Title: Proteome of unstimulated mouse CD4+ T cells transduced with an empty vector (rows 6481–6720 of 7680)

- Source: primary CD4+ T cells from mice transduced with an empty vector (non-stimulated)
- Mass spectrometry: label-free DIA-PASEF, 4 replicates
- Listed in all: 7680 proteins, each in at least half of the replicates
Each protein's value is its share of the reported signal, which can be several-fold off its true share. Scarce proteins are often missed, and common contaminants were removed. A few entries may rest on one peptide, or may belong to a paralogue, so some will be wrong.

rank	gene	protein	amount (ppm)
6481	Dus1l	tRNA-dihydrouridine(16/17) synthase [NAD(P)(+)]-like	7.4
6482	B4galt7	Beta-1,4-galactosyltransferase 7	7.4
6483	Haus2	HAUS augmin-like complex subunit 2	7.4
6484	Klf3	Krueppel-like factor 3	7.4
6485	Meak7	MTOR-associated protein MEAK7	7.4
6486	Tnc	Tenascin	7.4
6487	Cfl2	Cofilin-2	7.4
6488	Bcdin3d	RNA 5'-monophosphate methyltransferase	7.4
6489	Tsen34	tRNA-splicing endonuclease subunit Sen34	7.4
6490	Szt2	KICSTOR complex protein SZT2	7.4
6491	Ormdl3	ORM1-like protein 3	7.4
6492	Rgs1	Regulator of G-protein signaling 1	7.4
6493	Irak1	Interleukin-1 receptor-associated kinase 1	7.3
6494	Hivep2	Transcription factor HIVEP2	7.3
6495	Gas2l3	GAS2-like protein 3	7.3
6496	Ankrd50	Ankyrin repeat domain 50	7.3
6497	Kmt5a	N-lysine methyltransferase KMT5A	7.3
6498	Ankrd39	Ankyrin repeat domain-containing protein 39	7.3
6499	Tmem179b	Transmembrane protein 179B	7.3
6500	Fhl2	Four and a half LIM domains protein 2	7.3
6501	Eeig2	EEIG family member 2	7.3
6502	Phaf1	Phagosome assembly factor 1	7.3
6503	Eef1a2	Elongation factor 1-alpha 2	7.3
6504	Akap12	A-kinase anchor protein 12	7.3
6505	Hps3	BLOC-2 complex member HPS3	7.3
6506	Dennd1b	DENN domain-containing protein 1B	7.3
6507	Mib1	E3 ubiquitin-protein ligase MIB1	7.3
6508	Srek1ip1	Protein SREK1IP1	7.3
6509	Slc35f6	Solute carrier family 35 member F6	7.3
6510	Peak1	Inactive tyrosine-protein kinase PEAK1	7.3
6511	Etv3	ETS translocation variant 3	7.2
6512	Fbxo11	F-box only protein 11	7.2
6513	Irf1	Interferon regulatory factor 1	7.2
6514	Treml2	Trem-like transcript 2 protein	7.2
6515	Siva1	Apoptosis regulatory protein Siva	7.2
6516	Iqgap3	IQ motif containing GTPase activating protein 3	7.2
6517	Iqcb1	IQ calmodulin-binding motif-containing protein 1	7.2
6518	Mtrfr	Mitochondrial translation release factor in rescue	7.2
6519	Txnrd3	Thioredoxin reductase 3	7.2
6520	Ppp1r35	Protein phosphatase 1 regulatory subunit 35	7.2
6521	Slc12a5	Solute carrier family 12 member 5	7.2
6522	Eef2kmt	Protein-lysine N-methyltransferase EEF2KMT	7.2
6523	Nfxl1	Nuclear transcription factor, X-box binding-like 1	7.2
6524	Pdlim7	PDZ and LIM domain protein 7	7.2
6525	Ccdc90b	Coiled-coil domain-containing protein 90B, mitochondrial	7.2
6526	Csrp2	Cysteine and glycine-rich protein 2	7.2
6527	Llgl1	Lethal(2) giant larvae protein homolog 1	7.2
6528	Ifitm2	Interferon-induced transmembrane protein 2	7.2
6529	Slc31a1	High affinity copper uptake protein 1	7.2
6530	Ifnar1	Interferon alpha/beta receptor 1	7.2
6531	Tdrkh	Tudor and KH domain-containing protein	7.2
6532	mt-Nd2	NADH-ubiquinone oxidoreductase chain 2	7.2
6533	Arap2	ArfGAP with RhoGAP domain, ankyrin repeat and PH domain 2	7.2
6534	Slc43a1	Large neutral amino acids transporter small subunit 3	7.2
6535	Ece1	Endothelin-converting enzyme 1	7.1
6536	Calcrl	Calcitonin gene-related peptide type 1 receptor	7.1
6537	Gramd1a	Protein Aster-A	7.1
6538	Rab2b	Ras-related protein Rab-2B	7.1
6539	Wdr53	WD repeat-containing protein 53	7.1
6540	Repin1	DNA-binding protein REPIN1	7.1
6541	Bloc1s2	Biogenesis of lysosome-related organelles complex 1 subunit 2	7.1
6542	Matk	Megakaryocyte-associated tyrosine-protein kinase	7.1
6543	Gna11	Guanine nucleotide-binding protein subunit alpha-11	7.1
6544	Slx4ip	Protein SLX4IP	7.1
6545	Taf1a	TATA box-binding protein-associated factor RNA polymerase I subunit A	7.1
6546	Zc3h3	Zinc finger CCCH domain-containing protein 3	7.1
6547	Polrmt	DNA-directed RNA polymerase, mitochondrial	7.1
6548	Socs2	Suppressor of cytokine signaling 2	7.1
6549	Klhdc3	Kelch domain-containing protein 3	7.1
6550	Arhgef3	Rho guanine nucleotide exchange factor 3	7.1
6551	Tulp3	Tubby-related protein 3	7.1
6552	Sec24d	Sec24 related gene family, member D (S. cerevisiae)	7.1
6553	Bahd1	Bromo adjacent homology domain-containing 1 protein	7.1
6554	Slx4	Structure-specific endonuclease subunit SLX4	7.1
6555	Mink1	Misshapen-like kinase 1 (zebrafish)	7.1
6556	Lgals8	Galectin-8	7
6557	Rai14	Ankycorbin	7
6558	Ctsl	Procathepsin L	7
6559	Helq	Helicase POLQ-like	7
6560	Cd40lg	CD40 ligand	7
6561	Tsc1	Hamartin	7
6562	Ighg1	Ig gamma-1 chain C region secreted form	7
6563	Prf1	Perforin-1	7
6564	Atg16l2	Protein Atg16l2	7
6565	Pole4	DNA polymerase epsilon subunit 4	7
6566	Dctd	Deoxycytidylate deaminase	7
6567	Sertad4	SERTA domain-containing protein 4	7
6568	Zfyve1	Zinc finger FYVE domain-containing protein 1	7
6569	Sp4	Transcription factor Sp4	7
6570	Znf131	Zinc finger protein 131	7
6571	Slc30a9	Proton-coupled zinc antiporter SLC30A9, mitochondrial	7
6572	Cep76	Centrosomal protein of 76 kDa	7
6573	Tmem39b	Transmembrane protein 39B	7
6574	Rbm12b1	RNA-binding protein 12B-A	7
6575	Ggnbp2	Gametogenetin-binding protein 2	7
6576	Lpin1	Phosphatidate phosphatase LPIN1	7
6577	Usp30	Ubiquitin carboxyl-terminal hydrolase 30	7
6578	Abcb6	ATP-binding cassette sub-family B member 6	7
6579	Tdrp	Testis development-related protein	7
6580	Psenen	Gamma-secretase subunit PEN-2	6.9
6581	Tmem175	Endosomal/lysosomal proton channel TMEM175	6.9
6582	Pak4	Serine/threonine-protein kinase PAK 4	6.9
6583	Mospd3	Motile sperm domain-containing protein 3	6.9
6584	Rnf138	E3 ubiquitin-protein ligase RNF138	6.9
6585	Rbms2	RNA-binding motif, single-stranded-interacting protein 2	6.9
6586	Ap4b1	AP-4 complex subunit beta-1	6.9
6587	Msl3	MSL complex subunit 3	6.9
6588	Urm1	Ubiquitin-related modifier 1	6.9
6589	Ralgapa1	Ral GTPase activating protein, alpha subunit 1	6.9
6590	Atp8a1	Phospholipid-transporting ATPase	6.9
6591	Mtfr1	Mitochondrial fission regulator 1	6.9
6592	Saysd1	SAYSvFN domain-containing protein 1	6.9
6593	Mrpl52	Large ribosomal subunit protein mL52	6.9
6594	Cep72	Centrosomal protein of 72 kDa	6.9
6595	Ddah2	Putative hydrolase DDAH2	6.9
6596	Ap4s1	AP-4 complex subunit sigma-1	6.9
6597	Ap4e1	AP-4 complex subunit epsilon-1	6.9
6598	Pafah2	Platelet-activating factor acetylhydrolase 2, cytoplasmic	6.8
6599	Mnt	Max-binding protein MNT	6.8
6600	Pikfyve	1-phosphatidylinositol 3-phosphate 5-kinase	6.8
6601	Zfyve26	Zinc finger FYVE domain-containing protein 26	6.8
6602	Anapc16	Anaphase-promoting complex subunit 16	6.8
6603	Fbxw9	F-box and WD-40 domain protein 9	6.8
6604	Jade3	Protein Jade-3	6.8
6605	Tent2	Poly(A) RNA polymerase GLD2	6.8
6606	Pigw	Glucosaminyl-phosphatidylinositol-acyltransferase PIGW	6.8
6607	Lmo4	LIM domain transcription factor LMO4	6.8
6608	Zfp808	Zinc finger protein 808	6.8
6609	Bckdhb	2-oxoisovalerate dehydrogenase subunit beta, mitochondrial	6.8
6610	Scaper	S phase cyclin A-associated protein in the ER	6.7
6611	Slc39a4	Zinc transporter ZIP4	6.7
6612	Ccdc82	Coiled-coil domain-containing protein 82	6.7
6613	Uxt	Protein UXT	6.7
6614	Minpp1	Multiple inositol polyphosphate phosphatase 1	6.7
6615	Krcc1	Lysine-rich coiled-coil protein 1	6.7
6616	Tex2	Testis-expressed protein 2	6.7
6617	Atxn7l1	Ataxin 7-like 1	6.7
6618	Lrrc1	Leucine-rich repeat-containing protein 1	6.7
6619	Mutyh	Adenine DNA glycosylase	6.7
6620	Luzp1	Leucine zipper protein 1	6.7
6621	Borcs6	BLOC-1-related complex subunit 6	6.7
6622	Pibf1	Progesterone immunomodulatory binding factor 1	6.7
6623	Calhm2	Calcium homeostasis modulator protein 2	6.7
6624	Nfil3	Nuclear factor interleukin-3-regulated protein	6.7
6625	Ap5z1	AP-5 complex subunit zeta-1	6.6
6626	Pttg1	Securin	6.6
6627	Mettl23	Histone-arginine methyltransferase METTL23	6.6
6628	Ndor1	NADPH-dependent diflavin oxidoreductase 1	6.6
6629	Txnl4b	Thioredoxin-like protein 4B	6.6
6630	Polm	DNA-directed DNA/RNA polymerase mu	6.6
6631	Tsen15	tRNA splicing endonuclease subunit 15	6.6
6632	Mis12	Protein MIS12 homolog	6.6
6633	Adck5	Uncharacterized aarF domain-containing protein kinase 5	6.6
6634	Arl15	ADP-ribosylation factor-like protein 15	6.6
6635	Sinhcaf	SIN3-HDAC complex-associated factor	6.6
6636	Gstcd	Glutathione S-transferase C-terminal domain-containing protein	6.6
6637	Rnf146	E3 ubiquitin-protein ligase RNF146	6.6
6638	D3Ertd751e	UPF0462 protein C4orf33 homolog	6.6
6639	Polr3g	DNA-directed RNA polymerase III subunit RPC7	6.6
6640	Gzf1	GDNF-inducible zinc finger protein 1	6.6
6641	Bnip2	BCL2/adenovirus E1B 19 kDa protein-interacting protein 2	6.6
6642	Tanc1	Protein TANC1	6.6
6643	Pex7	Peroxisomal targeting signal 2 receptor	6.6
6644	Fam210b	Protein FAM210B, mitochondrial	6.5
6645	Ulk1	Serine/threonine-protein kinase ULK1	6.5
6646	Samd4b	Sterile alpha motif domain containing 4B	6.5
6647	Trim12a	Tripartite motif-containing 12A	6.5
6648	Igfals	Insulin-like growth factor-binding protein complex acid labile subunit	6.5
6649	Zfp64	Zinc finger protein 64	6.5
6650	Dmxl1	DmX-like protein 1	6.5
6651	Pcbp3	Poly(rC)-binding protein 3	6.5
6652	Slc35b4	Nucleotide sugar transporter SLC35B4	6.5
6653	Ercc5	DNA excision repair protein ERCC-5	6.5
6654	Rb1cc1	RB1-inducible coiled-coil protein 1	6.5
6655	P2rx4	ATP receptor	6.5
6656	Dnlz	DNL-type zinc finger protein	6.5
6657	Tnfrsf1b	Tumor necrosis factor receptor superfamily member 1B	6.5
6658	Gm45871	Predicted gene 45871	6.5
6659	Ccndbp1	Cyclin-D1-binding protein 1	6.5
6660	Tasor2	Protein TASOR 2	6.5
6661	Zfp36l1	mRNA decay activator protein ZFP36L1	6.5
6662	Dnmt3b	DNA (cytosine-5)-methyltransferase 3B	6.5
6663	Ankrd49	Ankyrin repeat domain-containing protein 49	6.4
6664	Twnk	Twinkle mtDNA helicase	6.4
6665	Ppp6r2	Serine/threonine-protein phosphatase 6 regulatory subunit 2	6.4
6666	Cpq	Carboxypeptidase Q	6.4
6667	Gpam	Glycerol-3-phosphate acyltransferase 1, mitochondrial	6.4
6668	Scai	Protein SCAI	6.4
6669	Ipp	Actin-binding protein IPP	6.4
6670	Gdap2	Ganglioside-induced differentiation-associated protein 2	6.4
6671	Scrn3	Secernin-3	6.4
6672	Acp2	Lysosomal acid phosphatase	6.4
6673	Faap100	Fanconi anemia core complex-associated protein 100	6.4
6674	Dipk2a	Divergent protein kinase domain 2A	6.4
6675	Col9a1	Collagen alpha-1(IX) chain	6.4
6676	Fem1b	Protein fem-1 homolog B	6.4
6677	Pfkfb2	6-phosphofructo-2-kinase/fructose-2,6-bisphosphatase 2	6.4
6678	Impact	Protein IMPACT	6.4
6679	Appbp2	Amyloid protein-binding protein 2	6.4
6680	Jmy	Junction-mediating and -regulatory protein	6.4
6681	Zfp84	Zinc finger protein 84	6.4
6682	Znf335	Zinc finger protein 335	6.4
6683	Cdt1	DNA replication factor Cdt1	6.4
6684	Pcgf2	Polycomb group RING finger protein 2	6.4
6685	Pacc1	Proton-activated chloride channel	6.3
6686	Gm21992	Predicted gene 21992	6.3
6687	Cep162	Centrosomal protein of 162 kDa	6.3
6688	Aktip	AKT-interacting protein	6.3
6689	Cep63	Centrosomal protein of 63 kDa	6.3
6690	Slc25a19	Mitochondrial thiamine pyrophosphate carrier	6.3
6691	Foxn3	Forkhead box protein N3	6.3
6692	Cpne2	Copine-2	6.3
6693	Mto1	5-taurinomethyluridine-[tRNA] synthase subunit MTO1, mitochondrial	6.3
6694	Lsm1	U6 snRNA-associated Sm-like protein LSm1	6.3
6695	Mthfr	Methylenetetrahydrofolate reductase (NADPH)	6.3
6696	Ect2	Protein ECT2	6.3
6697	Znf428	Zinc finger protein 428	6.3
6698	Ccny	Cyclin-Y	6.3
6699	Scap	Sterol regulatory element-binding protein cleavage-activating protein	6.3
6700	Tmtc4	Protein O-mannosyl-transferase TMTC4	6.3
6701	Zmym5	Zinc finger MYM-type protein 5	6.3
6702	Fkrp	Ribitol 5-phosphate transferase FKRP	6.3
6703	Nefh	Neurofilament heavy polypeptide	6.3
6704	Prkag2	5'-AMP-activated protein kinase subunit gamma-2	6.3
6705	Tpk1	Thiamine pyrophosphokinase 1	6.2
6706	Abl1	Tyrosine-protein kinase ABL1	6.2
6707	Pomt1	Protein O-mannosyl-transferase 1	6.2
6708	Ddx59	Probable ATP-dependent RNA helicase DDX59	6.2
6709	Slc9a6	Sodium/hydrogen exchanger 6	6.2
6710	Traip	E3 ubiquitin-protein ligase TRAIP	6.2
6711	Lyrm9	LYR motif-containing protein 9	6.2
6712	Fosl2	Fos-related antigen 2	6.2
6713	Tbc1d25	TBC1 domain family member 25	6.2
6714	Lrrc14	Leucine-rich repeat-containing protein 14	6.2
6715	Rad51d	DNA repair protein RAD51 homolog 4	6.2
6716	H1f10	H1 histone family, member X	6.2
6717	Slc2a8	Solute carrier family 2, facilitated glucose transporter member 8	6.2
6718	Mcph1	Microcephalin	6.2
6719	Ncoa1	Nuclear receptor coactivator 1	6.1
6720	Jarid2	Protein Jumonji	6.1